== TSPO, Translocator protein in Sus scrofa ==

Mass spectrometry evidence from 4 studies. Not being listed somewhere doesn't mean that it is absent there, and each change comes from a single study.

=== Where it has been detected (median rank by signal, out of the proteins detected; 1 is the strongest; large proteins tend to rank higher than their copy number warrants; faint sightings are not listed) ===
- lung — #2500 of 4600 (1 study)
- lung lower lobe — #2200 of 3200 (1 study)
- pituitary gland — #3200 of 6400 (1 study)
- pancreatic ductal organoids — #3800 of 8300 (1 study)